== ATF7-NPFF, ATF7-NPFF readthrough, Homo sapiens ==

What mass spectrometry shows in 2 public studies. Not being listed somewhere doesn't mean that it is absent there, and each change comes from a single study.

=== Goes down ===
- human iPSC-derived cardiomyocytes | day 60 vs day 5 of maturation, wild type | quantified only in WT day 5 (n=3)
- human KOLF2.1J iPSCs differentiated into neurons in culture | day 7 of neuronal differentiation vs undifferentiated iPSCs | quantified only in day 0 (n=5)
- human KOLF2.1J iPSCs differentiated into neurons in culture | day 10 of neuronal differentiation vs undifferentiated iPSCs | quantified only in day 0 (n=5)
- human KOLF2.1J iPSCs differentiated into neurons in culture | day 14 of neuronal differentiation vs undifferentiated iPSCs | quantified only in day 0 (n=5)
- human KOLF2.1J iPSCs differentiated into neurons in culture | day 21 of neuronal differentiation vs undifferentiated iPSCs | quantified only in day 0 (n=5)